# SUPT16H – FACT complex subunit SPT16, Homo sapiens (entries 1 to 283 of 1135)

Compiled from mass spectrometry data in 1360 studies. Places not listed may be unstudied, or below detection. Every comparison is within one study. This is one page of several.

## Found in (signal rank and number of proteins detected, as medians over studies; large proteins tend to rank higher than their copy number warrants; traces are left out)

* D283 Med cells	#61 of 9600 (1 study)
* cervical squamous cell carcinoma cells	#56 of 6300 (1 study)
* NALM-6 cells	#70 of 8100 (1 study)
* OCI-Ly1 cells	#87 of 7900 (1 study)
* 293T cells (Homo sapiens with Severe acute respiratory syndrome coronavirus 2)	#89 of 7600 (1 study)
* iPSC-derived neuronal cells	#100 of 7600 (1 study)
* MEL202 R625G-DEG cells	#110 of 7900 (1 study)
* ovarian clear cell carcinoma cells	#94 of 6100 (1 study)
* U1 cells (Homo sapiens with Human immunodeficiency virus 1)	#100 of 6400 (1 study)
* MDA-MB-231-LM2 cells	#98 of 5600 (1 study)
* 1BR3-hTERT cells	#110 of 7400 (1 study)
* iPSC-derived neural cells	#120 of 8300 (1 study)
* giant cell tumor of bone cells	#120 of 7000 (1 study)
* osteosarcoma cells	#120 of 7100 (1 study)
* embryoid bodies	#120 of 7200 (1 study)
* RC-K8 cells	#130 of 7800 (1 study)
* TEX cells	#120 of 6800 (1 study)
* KBM-7 cells	#140 of 7500 (1 study)
* RD cells (Homo sapiens with Enterovirus A71)	#82 of 2600 (1 study)
* proximal tubular epithelial cells	#130 of 6400 (1 study)
* A549 cells (Homo sapiens with Human adenovirus C serotype 5)	#120 of 5600 (1 study)
* Flp-In T-REx 293 cells	#150 of 8300 (1 study)
* T-ALL cells	#130 of 4800 (2 studies, 93 to 160)
* HaCaT cells (Homo sapiens with Human alphaherpesvirus 1)	#140 of 5800 (1 study)
* BT-549 cells	#140 of 5900 (4 studies, 74 to 1000)
* LM2 cells	#160 of 7400 (1 study)
* NCI-H929 cells	#180 of 8500 (1 study)
* NCI-H660 cells	#200 of 9500 (1 study)
* SNU-C5 cells (Homo sapiens with Escherichia coli)	#200 of 9100 (1 study)
* LNCaP AI cells	#180 of 6700 (1 study)
* A673 cells	#170 of 5900 (2 studies, 100 to 230)
* GP2d cells	#170 of 6200 (1 study)
* LNCaP-abl cells	#94 of 1900 (1 study)
* SW480 and SW620 cells	#130 of 3700 (1 study)
* JJN-3 cells	#200 of 8400 (1 study)
* SNU-C5 cells	#200 of 8000 (1 study)
* MUTZ-3 cells	#150 of 4200 (1 study)
* SEM cells	#210 of 8100 (1 study)
* testis	#180 of 5700 (1 study)
* VM-Cub-1 cells	#110 of 2400 (1 study)
* A549-hACE2 cells	#190 of 6700 (1 study)
* THP-1 macrophages (Homo sapiens with Vaccinia virus)	#200 of 7200 (1 study)
* A549 cells (Homo sapiens with Simian adenovirus Y25 with Severe acute respiratory syndrome coronavirus 2)	#190 of 6400 (1 study)
* A549-hACE2 cells (Homo sapiens with Severe acute respiratory syndrome coronavirus 2)	#200 of 6700 (1 study)
* NBL-S cells	#150 of 3900 (1 study)
* Ewing sarcoma cells	#220 of 7300 (1 study)
* NCI-H1568 cells	#210 of 7200 (1 study)
* iPS cells	#150 of 3400 (5 studies, 130 to 680)
* acute myeloid leukemia cells	#170 of 4300 (1 study)
* A1847 cells	#170 of 4400 (1 study)
* C-28/I2 cells	#160 of 3800 (1 study)
* PSN1 cells	#250 of 8900 (1 study)
* MOLT-4 cells	#200 of 5600 (2 studies, 190 to 210)
* OV231 cells	#230 of 7200 (1 study)
* SET-2 cells	#210 of 5900 (1 study)
* RS4;11 cells	#210 of 5800 (1 study)
* Ewing sarcoma xenograft tumors (Homo sapiens with Mus musculus)	#210 of 5600 (1 study)
* BPH1 cells	#110 of 1600 (1 study)
* MCF7 and T47D cells	#240 of 7400 (1 study)
* glioma stem cells	#240 of 7000 (3 studies, 210 to 470)
* CD34+ hematopoietic stem/progenitor cells	#240 of 7000 (1 study)
* WaGa cells (Homo sapiens with Merkel cell polyomavirus)	#180 of 4200 (1 study)
* T2 cells	#200 of 4700 (1 study)
* NLF cells	#180 of 3600 (1 study)
* cultured cancer cells	#270 of 8300 (1 study)
* MDA-MB-435 cells	#130 of 2000 (1 study)
* SK-MEL-147 cells	#270 of 8000 (1 study)
* SUM159PT cells	#220 of 5600 (6 studies, 100 to 770)
* 293T cells	#220 of 5400 (2 studies, 91 to 350)
* SaOS-2 cells	#220 of 5400 (2 studies, 130 to 310)
* RKO cells	#220 of 5200 (9 studies, middle half 170 to 320)
* HPB-ALL cells	#180 of 3200 (1 study)
* SK-N-SH cells (Homo sapiens with Severe acute respiratory syndrome coronavirus 2)	#220 of 4600 (1 study)
* stem cell-derived cerebral organoids	#240 of 5600 (1 study)
* SK-N-SH cells	#180 of 3300 (1 study)
* Caco-2 cells (Homo sapiens with Severe acute respiratory syndrome coronavirus 2)	#230 of 5100 (4 studies, 160 to 410)
* PNT1A cells	#240 of 5300 (1 study)
* iPSC-derived cardiac cells	#270 of 6800 (1 study)
* N/TERT-1 keratinocytes	#270 of 6900 (1 study)
* B-ALL cells	#140 of 1800 (1 study)
* JeKo-1 cells	#250 of 5500 (1 study)
* Panc 10.05 cells	#250 of 5500 (1 study)
* KG-1a cells	#260 of 6000 (1 study)
* COR-L24 cells	#310 of 8500 (1 study)
* SK-N-SH cells (Homo sapiens with Japanese encephalitis virus)	#190 of 3200 (1 study)
* SCaBER cells	#250 of 5400 (1 study)
* SF188 cells	#180 of 2800 (1 study)
* KARPAS-45 cells	#200 of 3400 (1 study)
* SU.86.86 cells	#310 of 7900 (1 study)
* MM6 cells	#270 of 5900 (1 study)
* ML-2 cells	#270 of 5800 (1 study)
* PLB-985 cells	#270 of 5900 (1 study)
* SH-SY5Y cells	#300 of 7100 (16 studies, middle half 190 to 400)
* Mast97 cells	#330 of 8700 (1 study)
* fibroblasts (Homo sapiens with Human betaherpesvirus 5)	#300 of 6900 (1 study)
* CHME3 cells	#220 of 3800 (1 study)
* gastric cancer cell lines	#310 of 7500 (1 study)
* SK-N-BE(2) cells (Homo sapiens with Human alphaherpesvirus 3)	#270 of 5600 (1 study)
* LOUCY cells	#220 of 3600 (1 study)
* fibroblasts (Homo sapiens with human cytomegalovirus)	#300 of 6600 (1 study)
* DAOY cells	#280 of 5900 (2 studies, 120 to 440)
* urothelial tumoroids	#220 of 3800 (1 study)
* SCC13 cells	#240 of 4400 (1 study)
* low-grade serous ovarian cancer cells	#210 of 3400 (1 study)
* HFFF-TERT fibroblasts (Homo sapiens with Vaccinia virus)	#310 of 6900 (2 studies, 280 to 340)
* LUHMES cells	#250 of 4700 (2 studies, 210 to 300)
* LP-1 cells	#330 of 8100 (1 study)
* embryonic stem cells	#310 of 7100 (6 studies, 130 to 1900)
* H9 embryonic stem cells	#250 of 4600 (1 study)
* 1321N1 cells	#390 of 11000 (1 study)
* HEL92.1.7 cells	#280 of 5800 (1 study)
* peripheral blood AML blasts	#280 of 5500 (1 study)
* UM-UC-3 cells	#240 of 4100 (2 studies, 150 to 340)
* HFFF-TERT fibroblasts (Homo sapiens with human cytomegalovirus)	#290 of 5800 (1 study)
* HFFF-TERT fibroblasts	#310 of 6900 (2 studies, 280 to 340)
* KG-1 cells	#300 of 6000 (1 study)
* SW48 cells	#220 of 3400 (1 study)
* HK-2 cells (Homo sapiens with Severe acute respiratory syndrome coronavirus 2)	#250 of 4300 (1 study)
* ME-1 cells	#290 of 5800 (1 study)
* Hep3B2.1-7 cells	#310 of 6600 (1 study)
* PEER cells	#220 of 3400 (1 study)
* CHP-212 cells	#170 of 1900 (1 study)
* ALL-SIL cells	#220 of 3300 (1 study)
* LS1034 cells	#340 of 7900 (1 study)
* EOL-1 cells	#300 of 5900 (1 study)
* A549-ACE2 cells	#290 of 5700 (3 studies, 160 to 950)
* PEO1 cells	#310 of 6300 (1 study)
* Expi293F cells	#230 of 3400 (1 study)
* HAP1 cells	#320 of 7000 (12 studies, middle half 170 to 490)
* A2780 cells	#330 of 7300 (3 studies, 310 to 440)
* CCRF-CEM cells	#240 of 3600 (1 study)
* SK-N-SH cells (Homo sapiens with West Nile virus)	#220 of 3200 (1 study)
* OCI-AML5 cells	#300 of 5900 (1 study)
* HCT116 cells	#280 of 5100 (34 studies, middle half 230 to 380)
* SW1710 cells	#200 of 2500 (1 study)
* HL-60 cells	#270 of 4600 (6 studies, 120 to 500)
* MAST109 cells	#370 of 8700 (1 study)
* peripheral blood leukemia cells	#300 of 5600 (3 studies)
* tumor pericytes	#300 of 5600 (1 study)
* MDA-MB-468 cells	#300 of 5600 (5 studies, 250 to 640)
* U937 cells	#290 of 5400 (6 studies, 110 to 330)
* SW1463 cells	#370 of 8600 (1 study)
* HFFF2 cells (Homo sapiens with Human betaherpesvirus 5)	#330 of 6800 (1 study)
* induced pluripotent stem cells	#340 of 7000 (20 studies, middle half 200 to 460)
* THP-1 cells (Homo sapiens with Semliki Forest virus)	#280 of 4900 (1 study)
* NB1 cells	#370 of 8300 (2 studies, 110 to 640)
* 451Lu cells	#260 of 4000 (1 study)
* Merkel cell carcinoma xenograft tumor (Homo sapiens with Mus musculus)	#420 of 11000 (1 study)
* WM239A cells	#340 of 7200 (1 study)
* UT-7 cells	#310 of 5900 (1 study)
* SKOV3-IP1 cells	#330 of 6300 (1 study)
* T-REx-293 cells	#350 of 7100 (2 studies, 210 to 490)
* renal proximal tubular epithelial cells (Homo sapiens with BK polyomavirus)	#360 of 7500 (1 study)
* neural progenitor cells	#320 of 5700 (5 studies, 200 to 510)
* QBI-293 cells	#350 of 7000 (1 study)
* A549-ACE2 cells (Homo sapiens with Severe acute respiratory syndrome coronavirus 2)	#320 of 5700 (3 studies, 200 to 1000)
* renal proximal tubular epithelial cells	#360 of 7500 (1 study)
* HMC3 cells	#380 of 8100 (2 studies, 350 to 410)
* OCI-AML2 cells	#310 of 5200 (2 studies)
* EA.hy926 cells	#380 of 7900 (2 studies, 210 to 550)
* HEK293T cells	#310 of 5200 (47 studies, middle half 200 to 440)
* AC16 cells (Homo sapiens with Severe acute respiratory syndrome coronavirus 2)	#280 of 4400 (1 study)
* Mono-Mac-6 cells	#330 of 6000 (1 study)
* HBLAK cells	#210 of 2400 (1 study)
* P12-ICHIKAWA cells	#250 of 3300 (1 study)
* SIG-M5 cells	#330 of 5800 (1 study)
* MD55A3 cells	#380 of 7700 (1 study)
* Jurkat cells	#330 of 5600 (19 studies, middle half 260 to 530)
* SW620 cells	#310 of 5000 (6 studies, 130 to 2500)
* KCNR cells	#410 of 8700 (1 study)
* DKFZ-BT66 cells	#330 of 5700 (1 study)
* SK-N-BE(2) cells	#360 of 6600 (2 studies, 220 to 490)
* kidney tubular epithelial cells	#420 of 9200 (1 study)
* OKF6/TERT1 cells	#280 of 4100 (1 study)
* iPSC-derived cardioids	#300 of 4600 (1 study)
* Hs 578T cells	#330 of 5600 (2 studies, 260 to 410)
* A549 cells (Homo sapiens with Influenza A virus)	#370 of 7100 (4 studies, 180 to 620)
* PeTa cells	#270 of 3700 (1 study)
* pancreatic cancer cells	#360 of 6300 (3 studies, 280 to 570)
* OPM-2 cells	#410 of 8100 (1 study)
* A549 cells (Homo sapiens with Influenza B virus)	#330 of 5300 (1 study)
* HEK293 Flp-In cells	#420 of 8400 (1 study)
* glioblastoma stem cells	#250 of 2900 (2 studies, 110 to 380)
* HPNE cells	#320 of 4900 (1 study)
* peripheral blood leukocytes	#300 of 4100 (1 study)
* SD-1 cells	#350 of 5700 (1 study)
* Huh7 cells (Homo sapiens with MERS coronavirus)	#380 of 6900 (1 study)
* dermal microvascular endothelial cells	#390 of 6700 (2 studies, 220 to 550)
* CHLA-266 cells	#250 of 2700 (1 study)
* CD34+ bone marrow cells	#310 of 4100 (1 study)
* SW1990 cells	#400 of 7000 (1 study)
* hESC-derived organoids	#410 of 7200 (1 study)
* pluripotent stem cells	#360 of 5600 (1 study)
* NT2-D1 cells	#340 of 4800 (1 study)
* Huh7 cells (Homo sapiens with Severe acute respiratory syndrome coronavirus 2)	#380 of 5900 (2 studies, 210 to 540)
* MOLT-16 cells	#280 of 3400 (1 study)
* OVCAR-8 cells	#380 of 6000 (3 studies, 230 to 910)
* OCI-AML3 cells	#320 of 4300 (3 studies, 290 to 500)
* BLM cells	#430 of 7700 (1 study)
* HSB-2 cells	#290 of 3300 (1 study)
* urothelial tumor cells	#300 of 3700 (1 study)
* NCI-H292 cells	#380 of 6000 (1 study)
* PL-21 cells	#380 of 5700 (1 study)
* HFFF-TERT fibroblasts (Homo sapiens with Human betaherpesvirus 5)	#420 of 7000 (2 studies, 300 to 540)
* pericytes (Homo sapiens with Human immunodeficiency virus 1 with Severe acute respiratory syndrome coronavirus 2)	#410 of 6500 (1 study)
* Huh7 cells (Homo sapiens with SARS coronavirus)	#410 of 6500 (1 study)
* patient-derived glioblastoma cells	#330 of 4100 (1 study)
* peripheral blood mononuclear cells	#400 of 5900 (5 studies, 160 to 2000)
* hCMEC/D3 cells	#380 of 5500 (2 studies, 340 to 430)
* pericytes (Homo sapiens with Severe acute respiratory syndrome coronavirus 2)	#420 of 6500 (1 study)
* CD4+ T cells	#370 of 5200 (4 studies, 170 to 630)
* KM12 cells	#390 of 5500 (2 studies, 220 to 560)
* Flp-In 293 cells	#460 of 7700 (1 study)
* DLD-1 cells	#320 of 3800 (9 studies, middle half 240 to 560)
* OMM2.5 cells	#300 of 3400 (1 study)
* OMM2.3 cells	#300 of 3300 (1 study)
* fibroblasts (Homo sapiens with Murine respirovirus)	#450 of 7300 (1 study)
* BT-474 cells	#400 of 5800 (4 studies, 100 to 1100)
* MelJuSo cells	#370 of 5000 (2 studies, 210 to 540)
* Calu-3 cells (Homo sapiens with Severe acute respiratory syndrome coronavirus 2)	#450 of 7400 (4 studies, 180 to 1000)
* CD4+CCR6+ T cells	#370 of 5000 (1 study)
* HUVEC-CS cells	#410 of 5900 (1 study)
* LN-229 cells	#290 of 2900 (1 study)
* breast cell lines	#260 of 2300 (1 study)
* VL-17A cells	#420 of 6100 (1 study)
* A375 cells	#410 of 5900 (14 studies, middle half 260 to 630)
* telencephalic organoids	#410 of 5900 (1 study)
* 22Rv1 cells	#380 of 5100 (8 studies, middle half 220 to 600)
* H1792 cells	#290 of 2900 (1 study)
* NB4 cells	#380 of 4900 (2 studies, 240 to 520)
* MIA PaCa-2 cells	#390 of 5200 (12 studies, middle half 280 to 640)
* NCI-H1975 cells	#400 of 5500 (2 studies, 350 to 450)
* HEK293T cells (Homo sapiens with Human immunodeficiency virus 1)	#150 of 800 (1 study)
* neural stem cell spheroids	#280 of 2600 (1 study)
* kidney organoids	#340 of 3800 (2 studies, 270 to 410)
* SeAx cells	#320 of 3500 (1 study)
* cerebral organoids	#420 of 5700 (8 studies, middle half 320 to 570)
* ERα-CALUX cells	#380 of 4700 (1 study)
* HEK293 cells	#410 of 5400 (53 studies, middle half 290 to 600)
* UPMD2 cells	#320 of 3200 (1 study)
* SNU-423 cells	#460 of 6600 (1 study)
* H441 cells	#490 of 7600 (3 studies, 180 to 820)
* pericytes	#460 of 6500 (1 study)
* A375R cells	#430 of 5600 (1 study)
* imBMEP-A cells	#340 of 3500 (1 study)
* lymphoblastoid cells	#340 of 3600 (2 studies, 250 to 440)
* naive T cells	#420 of 5400 (1 study)
* OE33 cells	#390 of 4600 (2 studies, 240 to 540)
* urothelial cells (Homo sapiens with BK polyomavirus)	#500 of 7500 (1 study)
* iPSC-derived astrocytes (Homo sapiens with JC polyomavirus)	#500 of 7600 (1 study)
* MDA-MB-231 cells	#380 of 4300 (38 studies, middle half 250 to 600)
* neuroblastoma cells	#300 of 2700 (2 studies, 120 to 490)
* naive pluripotent stem cells	#390 of 4300 (1 study)
* thymus	#330 of 3100 (1 study)
* memory T cells	#450 of 5500 (1 study)
* 1411H cells	#270 of 2100 (1 study)
* HFE cells	#250 of 1700 (1 study)
* 92-1 cells	#330 of 2900 (1 study)
* WM-266-4 cells	#300 of 2500 (1 study)
* GSC456 glioblastoma stem cells	#510 of 7000 (1 study)
* urothelial cells	#530 of 7500 (1 study)
* BxPC-3 cells	#350 of 3300 (3 studies, 350 to 450)
* prostate cancer cells	#410 of 4500 (4 studies, 270 to 950)
* Kasumi-1 cells	#410 of 4500 (3 studies, 310 to 810)
* TIG-3 cells	#510 of 6700 (1 study)
* iPSC-derived podocytes	#360 of 3400 (1 study)
* AC16 cells	#500 of 6500 (2 studies, 420 to 580)
* A549 cells	#490 of 6200 (31 studies, middle half 290 to 690)
* ChiPS4 cells	#390 of 3900 (1 study)
* trophectoderm-like cells	#580 of 8600 (1 study)
* OV81.2 cells	#530 of 7200 (1 study)
* HepAD38 cells	#420 of 4400 (1 study)
* KYSE-270 cells	#580 of 8300 (1 study)
* SiHa cells (Homo sapiens with Human papillomavirus type 16)	#400 of 3900 (1 study)
* A549 cells (Homo sapiens with Severe acute respiratory syndrome coronavirus 2)	#410 of 4100 (4 studies, 310 to 910)
* HPAF-II cells	#400 of 3800 (2 studies, 310 to 490)
* iPSC-derived midbrain progenitor cells	#530 of 6700 (1 study)
* CD8+ CAR-T cells	#520 of 6400 (1 study)
* THP-1 cells	#430 of 4400 (20 studies, middle half 330 to 670)
* UPMM3 cells	#370 of 3200 (1 study)
* hematopoietic stem cells	#380 of 3500 (1 study)
* ventricular zone	#330 of 2600 (1 study)
* DKFZ-BT40 cells	#490 of 5600 (1 study)